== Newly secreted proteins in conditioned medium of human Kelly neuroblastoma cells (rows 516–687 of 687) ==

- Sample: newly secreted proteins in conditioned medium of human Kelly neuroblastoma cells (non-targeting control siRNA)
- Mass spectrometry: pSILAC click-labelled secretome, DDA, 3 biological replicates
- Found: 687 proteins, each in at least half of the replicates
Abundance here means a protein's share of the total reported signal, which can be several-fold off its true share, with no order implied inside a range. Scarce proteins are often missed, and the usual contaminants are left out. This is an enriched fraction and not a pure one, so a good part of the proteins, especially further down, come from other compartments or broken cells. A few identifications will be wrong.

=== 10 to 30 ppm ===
- ADAMTS2 (A disintegrin and metalloproteinase with thrombospondin motifs 2): annotated in: secreted and extracellular space
- ADAMTS9 (A disintegrin and metalloproteinase with thrombospondin motifs 9): annotated in: secreted and extracellular space
- BTF3 (Transcription factor BTF3): annotated in: cytoplasm and nucleus
- CBX1 (Chromobox protein homolog 1): annotated in: nucleus
- CDH13 (Cadherin-13): annotated in: cell membrane and cytoplasm
- CRKL (Crk-like protein)
- DDX1 (ATP-dependent RNA helicase DDX1): annotated in: nucleus and cytoplasm
- EIF2S2 (Eukaryotic translation initiation factor 2 subunit 2): annotated in: cytoplasm and cytosol
- ETF1 (Eukaryotic peptide chain release factor subunit 1): annotated in: cytoplasm
- FLNC (Filamin-C): annotated in: cytoplasm and membrane
- FLRT3 (Leucine-rich repeat transmembrane protein FLRT3): annotated in: cell membrane and presynaptic cell membrane
- IDS (Iduronate 2-sulfatase): annotated in: lysosome
- IRF2BP2 (Interferon regulatory factor 2-binding protein 2): annotated in: cytoplasm and nucleus
- MBTPS1 (Membrane-bound transcription factor site-1 protease): annotated in: endoplasmic reticulum and Golgi
- MFGE8 (Lactadherin): annotated in: membrane and secreted
- PFDN2 (Prefoldin subunit 2): annotated in: nucleus and cytoplasm
- PHGDH (D-3-phosphoglycerate dehydrogenase)
- PRRC2C (Protein PRRC2C): annotated in: cytoplasm and stress granule
- RRP15 (RRP15-like protein)
- SMARCA4 (SWI/SNF-related matrix-associated actin-dependent regulator of chromatin subfamily A member 4): annotated in: nucleus
- SNRPA (U1 small nuclear ribonucleoprotein A): annotated in: nucleus
- ST6GAL1 (Beta-galactoside alpha-2,6-sialyltransferase 1): annotated in: Golgi and secreted
- TPT1 (Translationally-controlled tumor protein): annotated in: cytoplasm
- VPS37B (Vacuolar protein sorting-associated protein 37B): annotated in: late endosome membrane

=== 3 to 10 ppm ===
- ACAT2 (Acetyl-CoA acetyltransferase, cytosolic): annotated in: cytoplasm and cytosol
- ACLY (ATP-citrate synthase): annotated in: cytoplasm and cytosol
- ADNP (Activity-dependent neuroprotector homeobox protein): annotated in: nucleus and chromosome
- ADRM1 (Proteasomal ubiquitin receptor ADRM1): annotated in: cytoplasm and nucleus
- AGT (Angiotensinogen): annotated in: secreted
- AK2 (Adenylate kinase 2, mitochondrial): annotated in: mitochondrion
- ATP1A1 (Sodium/potassium-transporting ATPase subunit alpha-1): annotated in: cell membrane and basolateral cell membrane
- B3GNT2 (N-acetyllactosaminide beta-1,3-N-acetylglucosaminyltransferase 2): annotated in: Golgi
- BAG3 (BAG family molecular chaperone regulator 3): annotated in: nucleus and cytoplasm
- BDNF (Neurotrophic factor BDNF precursor form): annotated in: secreted
- BLMH (Bleomycin hydrolase): annotated in: cytoplasm and cytoplasmic granule
- C1QL1 (C1q-related factor): annotated in: secreted
- CACHD1 (VWFA and cache domain-containing protein 1): annotated in: membrane
- CANX (Calnexin): annotated in: endoplasmic reticulum and mitochondrion
- CAPZA1 (F-actin-capping protein subunit alpha-1): annotated in: cytoplasm and cytoskeleton
- CARS1 (Cysteine--tRNA ligase, cytoplasmic): annotated in: cytoplasm
- CCDC124 (Coiled-coil domain-containing protein 124): annotated in: cytoplasm and cytoskeleton
- COL5A1 (Collagen alpha-1(V) chain): annotated in: secreted and extracellular space
- CRELD1 (Protein disulfide isomerase CRELD1): annotated in: membrane
- CTNNA1 (Catenin alpha-1): annotated in: cytoplasm and cytoskeleton
- DAZAP1 (DAZ-associated protein 1): annotated in: cytoplasm and nucleus
- DCTN2 (Dynactin subunit 2): annotated in: cytoplasm and cytoskeleton
- DDB1 (DNA damage-binding protein 1): annotated in: cytoplasm and nucleus
- DDR2 (Discoidin domain-containing receptor 2): annotated in: cell membrane
- DLL3 (Delta-like protein 3): annotated in: membrane
- DNAJA1 (DnaJ homolog subfamily A member 1): annotated in: membrane and cytoplasm
- DNAJB1 (DnaJ homolog subfamily B member 1): annotated in: cytoplasm and nucleus
- DPYSL3 (Dihydropyrimidinase-related protein 3): annotated in: cytoplasm and cell projection
- DPYSL5 (Dihydropyrimidinase-related protein 5): annotated in: cytoplasm
- EIF3A (Eukaryotic translation initiation factor 3 subunit A): annotated in: cytoplasm
- EIF4A1 (Eukaryotic initiation factor 4A-I): annotated in: cytoplasm and perinuclear region
- EPHB2 (Ephrin type-B receptor 2): annotated in: cell membrane and cell projection
- ERP44 (Endoplasmic reticulum resident protein 44): annotated in: endoplasmic reticulum
- FAM171A1 (Protein FAM171A1): annotated in: cell membrane
- FERMT2 (Fermitin family homolog 2): annotated in: cytoplasm and cell cortex
- FTO (Alpha-ketoglutarate-dependent dioxygenase FTO): annotated in: nucleus and cytoplasm
- GANAB (Neutral alpha-glucosidase AB): annotated in: endoplasmic reticulum and Golgi
- GATAD2B (Transcriptional repressor p66-beta): annotated in: nucleus and chromosome
- GNPNAT1 (Glucosamine 6-phosphate N-acetyltransferase): annotated in: Golgi and endosome membrane
- GTF2F1 (General transcription factor IIF subunit 1): annotated in: nucleus
- GTF2I (General transcription factor II-I): annotated in: cytoplasm and nucleus
- HNRNPA3 (Heterogeneous nuclear ribonucleoprotein A3): annotated in: nucleus
- IFI30 (Gamma-interferon-inducible lysosomal thiol reductase): annotated in: secreted and lysosome
- ISYNA1 (Inositol-3-phosphate synthase 1): annotated in: cytoplasm
- JAM3 (Junctional adhesion molecule C): annotated in: cell membrane and cell junction
- LAMA4 (Laminin subunit alpha-4): annotated in: secreted and extracellular space
- LDLR (Low-density lipoprotein receptor): annotated in: cell membrane and membrane
- LIPG (Endothelial lipase): annotated in: secreted
- LRP1 (Prolow-density lipoprotein receptor-related protein 1): annotated in: cell membrane and membrane
- MAGEA10 (Melanoma-associated antigen 10): annotated in: nucleus
- MAN1A1 (Mannosyl-oligosaccharide 1,2-alpha-mannosidase IA): annotated in: Golgi
- MYL6 (Myosin light polypeptide 6)
- NEO1 (Neogenin): annotated in: cell membrane
- NPC2 (NPC intracellular cholesterol transporter 2): annotated in: secreted and endoplasmic reticulum
- NUDT5 (ADP-sugar pyrophosphatase): annotated in: nucleus
- OLFML3 (Olfactomedin-like protein 3): annotated in: secreted
- PBDC1 (Protein PBDC1)
- PDIA4 (Protein disulfide-isomerase A4): annotated in: endoplasmic reticulum and melanosome
- PENK (Proenkephalin-A): annotated in: cytoplasmic vesicle and secretory vesicle
- PEPD (Xaa-Pro dipeptidase)
- PHAX (Phosphorylated adapter RNA export protein): annotated in: nucleus and nucleoplasm
- PLXNB2 (Plexin-B2): annotated in: cell membrane
- PODXL2 (Podocalyxin-like protein 2): annotated in: membrane
- PPIH (Peptidyl-prolyl cis-trans isomerase H): annotated in: nucleus and cytoplasm
- PPT1 (Palmitoyl-protein thioesterase 1): annotated in: lysosome and secreted
- PTPRK (Receptor-type tyrosine-protein phosphatase kappa): annotated in: cell junction and adherens junction
- RAD23A (UV excision repair protein RAD23 homolog A): annotated in: nucleus
- RAP1B (Ras-related protein Rap-1b): annotated in: cell membrane and cytoplasm
- RMDN3 (Regulator of microtubule dynamics protein 3): annotated in: mitochondrion and cytoplasm
- RTN4RL2 (Reticulon-4 receptor-like 2): annotated in: cell membrane and membrane raft
- SEPTIN9 (Septin-9): annotated in: cytoplasm and cytoskeleton
- SF3B3 (Splicing factor 3B subunit 3): annotated in: nucleus
- SKP1 (S-phase kinase-associated protein 1)
- SLC38A10 (Solute carrier family 38 member 10): annotated in: membrane
- SMARCC1 (SWI/SNF complex subunit SMARCC1): annotated in: nucleus and cytoplasm
- SRSF9 (Serine/arginine-rich splicing factor 9): annotated in: nucleus
- ST3GAL6 (Type 2 lactosamine alpha-2,3-sialyltransferase): annotated in: Golgi
- STAU1 (Double-stranded RNA-binding protein Staufen homolog 1): annotated in: cytoplasm and rough endoplasmic reticulum
- STRAP (Serine-threonine kinase receptor-associated protein): annotated in: cytoplasm and nucleus
- TCEAL4 (Transcription elongation factor A protein-like 4): annotated in: nucleus
- TFG (Protein TFG): annotated in: endoplasmic reticulum
- THBS1 (Thrombospondin-1): annotated in: secreted and cell surface
- THBS4 (Thrombospondin-4): annotated in: endoplasmic reticulum and sarcoplasmic reticulum
- THSD7A (Thrombospondin type-1 domain-containing protein 7A): annotated in: cell membrane and cell projection
- TLE3 (Transducin-like enhancer protein 3): annotated in: nucleus
- TLN1 (Talin-1): annotated in: cell projection and ruffle membrane
- TMEM132A (Transmembrane protein 132A): annotated in: Golgi and endoplasmic reticulum
- TMEM132C (Transmembrane protein 132C): annotated in: membrane
- TNR (Tenascin-R): annotated in: secreted and extracellular space
- TOP2A (DNA topoisomerase 2-alpha): annotated in: cytoplasm and nucleus
- TRIM29 (Tripartite motif-containing protein 29): annotated in: cytoplasm and lysosome
- TRIR (Telomerase RNA component interacting RNase)
- TSKU (Tsukushi): annotated in: secreted
- UBQLN4 (Ubiquilin-4): annotated in: nucleus and cytoplasm
- VEGFC (Vascular endothelial growth factor C): annotated in: secreted
- WBP11 (WW domain-binding protein 11): annotated in: nucleus and cytoplasm
- ZFR (Zinc finger RNA-binding protein): annotated in: nucleus and cytoplasm

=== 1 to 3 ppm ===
- AARS1 (Alanine--tRNA ligase, cytoplasmic): annotated in: cytoplasm and nucleus
- ADGRL1 (Adhesion G protein-coupled receptor L1): annotated in: cell membrane and cell projection
- AKAP8L (A-kinase anchor protein 8-like): annotated in: nucleus and pml body
- ARID1A (AT-rich interactive domain-containing protein 1A): annotated in: nucleus
- BASP1 (Brain acid soluble protein 1): annotated in: cell membrane and cell projection
- BAZ1B (Tyrosine-protein kinase BAZ1B): annotated in: nucleus
- CALR (Calreticulin): annotated in: endoplasmic reticulum and cytoplasm
- DHX15 (ATP-dependent RNA helicase DHX15): annotated in: nucleus and nucleolus
- DLG1 (Disks large homolog 1): annotated in: cell membrane and basolateral cell membrane
- DPY30 (Protein dpy-30 homolog): annotated in: nucleus and Golgi
- EIF3E (Eukaryotic translation initiation factor 3 subunit E): annotated in: cytoplasm and nucleus
- ENPP2 (Autotaxin): annotated in: secreted
- EPHA10 (Ephrin type-A receptor 10): annotated in: cell membrane and secreted
- FLNA (Filamin-A): annotated in: cytoplasm and cell cortex
- FSTL4 (Follistatin-related protein 4): annotated in: secreted
- HSPA9 (Stress-70 protein, mitochondrial): annotated in: mitochondrion and nucleus
- IMPA1 (Inositol monophosphatase 1): annotated in: cytoplasm
- ISLR2 (Immunoglobulin superfamily containing leucine-rich repeat protein 2): annotated in: cell membrane
- KTN1 (Kinectin): annotated in: endoplasmic reticulum
- LAMB2 (Laminin subunit beta-2): annotated in: secreted and extracellular space
- LOX (Protein-lysine 6-oxidase): annotated in: secreted and extracellular space
- LTA4H (Leukotriene A-4 hydrolase): annotated in: cytoplasm
- MAPK1 (Mitogen-activated protein kinase 1): annotated in: cytoplasm and cytoskeleton
- MIA3 (Transport and Golgi organization protein 1 homolog): annotated in: endoplasmic reticulum
- NID2 (Nidogen-2): annotated in: secreted and extracellular space
- NUSAP1 (Nucleolar and spindle-associated protein 1): annotated in: cytoplasm and nucleus
- PCDH1 (Protocadherin-1): annotated in: cell junction and cell membrane
- PLBD2 (Putative phospholipase B-like 2): annotated in: lysosome
- PPM1A (Protein phosphatase 1A): annotated in: nucleus and cytoplasm
- PPP1R2 (Protein phosphatase inhibitor 2)
- RPL5 (Large ribosomal subunit protein uL18): annotated in: cytoplasm and nucleus
- SAE1 (SUMO-activating enzyme subunit 1): annotated in: nucleus
- SNW1 (SNW domain-containing protein 1): annotated in: nucleus
- SSBP3 (Single-stranded DNA-binding protein 3): annotated in: nucleus
- TBL1X (F-box-like/WD repeat-containing protein TBL1X): annotated in: nucleus
- TCEA1 (Transcription elongation factor A protein 1): annotated in: nucleus
- TOR1AIP2 (Torsin-1A-interacting protein 2): annotated in: endoplasmic reticulum and nucleus
- TPR (Nucleoprotein TPR): annotated in: nucleus and nuclear pore complex
- WIZ (Protein Wiz): annotated in: nucleus
- XRN2 (5'-3' exoribonuclease 2): annotated in: nucleus and nucleolus
- ZNRD2 (Protein ZNRD2): annotated in: cytoplasm
- ZYX (Zyxin): annotated in: cytoplasm and cytoskeleton

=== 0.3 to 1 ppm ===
- JUP (Junction plakoglobin): annotated in: cell junction and adherens junction
- RSL1D1 (Ribosomal L1 domain-containing protein 1): annotated in: nucleus and nucleolus

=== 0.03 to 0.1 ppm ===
- COMP (Cartilage oligomeric matrix protein): annotated in: secreted and extracellular space
- CPN1 (Carboxypeptidase N catalytic chain): annotated in: secreted and extracellular space
- ECM1 (Extracellular matrix protein 1): annotated in: secreted and extracellular space

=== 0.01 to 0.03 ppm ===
- AMY2A (Pancreatic alpha-amylase): annotated in: secreted and extracellular space
- FHL1 (Four and a half LIM domains protein 1): annotated in: cytoplasm and nucleus
- MST1 (Hepatocyte growth factor-like protein): annotated in: secreted
- SRRM1 (Serine/arginine repetitive matrix protein 1): annotated in: nucleus